Cationic metabolite changes in mouse gastrocnemius after a 48-hour fast

Adult male C57BL/6J mice were housed singly and deprived of food for 48 hours, then their gastrocnemius muscle was compared with that of fed controls. Prolonged fasting drives muscle protein breakdown to supply amino acids for gluconeogenesis and shifts the body toward fat and ketone use. Polar cationic metabolites were measured by capillary electrophoresis-mass spectrometry.

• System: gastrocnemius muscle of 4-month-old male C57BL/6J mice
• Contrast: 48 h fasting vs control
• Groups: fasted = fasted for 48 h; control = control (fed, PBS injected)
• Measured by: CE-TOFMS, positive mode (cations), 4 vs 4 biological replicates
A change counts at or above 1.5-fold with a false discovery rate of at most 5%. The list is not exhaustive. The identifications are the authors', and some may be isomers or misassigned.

Of 141 compounds tested, 25 were higher and 27 lower in “fasted” than in “control”.

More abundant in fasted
2-Aminobutyric acid: 11x; Ophthalmic acid: 4.7x; N6,N6,N6-Trimethyllysine: 3.5x; Choline: 3x; Cytidine: 2.6x; Leucine: 2.5x; 1-Methyladenosine: 2.5x; N1-Acetylspermidine: 2.3x; N1-Methyl-4-pyridone-5-carboxamide: 2.3x; S-Adenosylmethionine: 2.1x; Deoxycytidine: 2.1x; Ethanolamine: 2.1x; Putrescine: 2.1x; Isoleucine: 2x; Gly-Gly: 2x; Gly-Asp: 2x; Asparagine: 2x; Uridine: 1.8x; Spermidine: 1.8x; Phenylalanine: 1.7x; CDP-ethanolamine: 1.7x; Glycerophosphocholine: 1.6x.
Proline: 1.6x; N-Acetylserine: 1.6x.

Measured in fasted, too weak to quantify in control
3-Aminobutyric acid: 4/4 replicates.

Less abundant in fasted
Trigonelline: 5.5x; Stachydrine: 4.6x; Sarcosine: 4.5x; Spermine: 3.5x; Methionine sulfoxide: 2.7x; Betaine: 2.4x; N5-Ethylglutamine: 2.2x; N6-Methyllysine: 2.2x; Ornithine: 2.1x; Hydroxyproline: 2.1x; Glutamic acid: 2.1x; Homoserine: 2.1x.
Phosphorylcholine: 2x; Hypotaurine: 1.9x; beta-Alanine: 1.9x; 4-Oxoproline: 1.9x; Glutathione disulfide: 1.9x; Glycerol: 1.8x; 4-Guanidinobutyric acid: 1.8x; Trimethylamine N-oxide: 1.8x; ADMA: 1.7x; Glycine: 1.6x; Alanine: 1.6x; Pipecolic acid: 1.5x.

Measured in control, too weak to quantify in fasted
N6-Formyllysine: 4/4 replicates; 5-Hydroxylysine: 4/4 replicates; Decarboxylated S-adenosylmethionine: 4/4 replicates.

2-Aminobutyric acid and ophthalmic acid rise most; both are by-products of the glutathione-related pathway and are known to increase under fasting and ketotic conditions. Branched-chain amino acids leucine and isoleucine increase, consistent with muscle proteolysis, while plant-derived chow compounds such as trigonelline, stachydrine and betaine fall because no food was eaten. Among the polyamines, putrescine, spermidine and N1-acetylspermidine go up whereas spermine goes down.